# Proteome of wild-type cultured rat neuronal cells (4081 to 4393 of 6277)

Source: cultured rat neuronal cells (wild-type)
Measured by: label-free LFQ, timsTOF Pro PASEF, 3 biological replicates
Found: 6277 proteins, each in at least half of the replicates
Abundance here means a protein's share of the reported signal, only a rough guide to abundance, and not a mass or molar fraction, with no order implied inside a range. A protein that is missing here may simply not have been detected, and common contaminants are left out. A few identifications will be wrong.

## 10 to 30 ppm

A0JPQ7 – Uncharacterized protein C19orf47 homolog
Aagab
Aars2
Abcd1
Acsl6
Adgre5
Adi1
Adipor1
Ahsa2
Aida
Aktip
Aldh6a1
Alg11
Alkbh5
Amz2
Ankzf1
Ap1s3
Ap3m2
Apbb1
Apobec3
Aqr
Arhgef11
Arhgef9
Arl15
Ascc2
Asph
Bet1l
Bloc1s5
Bnip3l
Bod1l1
Bola2
Bop1
Brd3
C1galt1c1
C1qtnf1
C2h1orf52
Camsap1
Carmil2
Casp8
Cbr4
Ccdc167
Ccdc28a
Ccdc97
Ccnh
Ccnk
Cep41
Cep44
Chac2
Chek2
Chka
Chrna7
Chtop
Clcn5
Clmn
Cnbp
Cnnm3
Commd1
Coq6
Cpsf1
Creb1
Crtc2
Cttnbp2nl
Cux1
Cyld
D2hgdh
Dbr1
Dcaf11
Dctn3
Dennd4c
Dguok
Dhx16
Dhx40
Dhx57
Dis3l2
Dnajc21
Dock1
Dolk
Dph6
Dync2h1
Ece1
Efnb2
Eif1a
Eno3
Entpd5
Erg28
Exoc6b
Fadd
Fam135a
Fam193a
Fam76a
Fbxw17
Fbxw9
Fcsk
Filip1
Foxk1
Fyb1
Galnt1
Gatad2a
Ghdc
Gins1
GLTP
Gne
Gpatch1
Gpr107
Gtf2h3
Gtf3c4
Gtf3c5
Hax1
Hdac10
Heatr6
Hectd4
Hmx1
Hpf1
Hsd17b8
Hsd3b7
Ifngr1
Ift22
Ikbkg
Inpp4a
Ints11
Ipo13
Itgav
Jag2
Kctd5
Las1l
Lims1
Loxl2
Lpgat1
Mad2l1
Map7
Med23
Mgat2
Mindy1
Mink1
Mlf2
Mlycd
Mon1b
Mphosph8
Mrpl30
Mrpl35
Mrps14
Mrps17
Mrps24
Mrrf
Mtfp1
Ncbp2
Nckipsd
Ndufa5
Ndufaf1
Nfkb1
Nkap
Nop9
Nova2
Nradd
Nudt1
Nudt9
Nup85
Ocrl
Osbpl1a
Osbpl2
Oxsm
P4htm
Pafah2
Parg
Patj
Pcdhb14
Pcdhgb7
Pdcl
Pde4dip
Pelp1
Pfkfb2
Pfkfb3
Phf10
Pigu
Pih1d1
Plbd2
Plpp6
Pls1
Pola2
Pold1
Polr3a
Ppie
Ppp1r14c
Ppp1r18
Ppp3cb
Prim1
Prkab2
Proser3
Prr3
Psmg4
Pten
Ptn
Ptpra
Rab13
Rabgef1
Rac3
Ralgapa1
Ranbp17
Ranbp9
Rars2
Rbbp6
Rbm15
Rbm27
Reep3
Retreg1
Retreg2
Retreg3
Rhob
Rilpl1
Ripor1
Rnaseh2a
Rnf121
Rnf25
Rnf40
Rprd2
RT1-M3-1
RT1.A(n)
Rubcn
Rundc3b
Scaf11
Scrn2
Scyl3
Sdr39u1
Senp3
Serpinb9
Sft2d2
Sh2b1
Sh3bgrl
Sik3
Slc12a6
Slc27a1
Slc2a8
Slc30a5
Slc30a7
Slc33a1
Slc35b2
Slc38a10
Slc38a4
Slc39a14
Slfn13
Smarca5
Smarcad1
Smg9
Smim26
Smu1
Smyd2
Snx29
Sorbs1
Spin1
Spryd3
Srr
Stard7
Stat2
Stat6
Sulf2
Sumf1
Syt11
Tab1
Tacc1
Tarbp2
Tars2
Tbcel
Tbl1xr1
Tcf4
Tdrd7
Terf2ip
Tfip11
Tgfbrap1
Timmdc1
Tlcd4
Tma16
Tmem104
Tmem130
Tmem63b
Tnks1bp1
Tnrc6b
Tor3a
Tpmt
Trappc2b
Trip13
Trmt10a
Trmt11
Trmt112
Ttc39c
Tubgcp4
Tuft1
Txndc16
Ube2j1
Ube2q1
Ulk1
Usp48
Utp25
Vegfa
Vezt
Vps37a
Wapl
Washc2c
Wfs1
Wipi1
Xab2
Xpo4
Xrcc1
Yipf6
Yrdc
Zbtb20
Zc3h14
Zc3hc1
Zdhhc13
Zer1
Zfp318
Zfpl1
Znhit6
Zzef1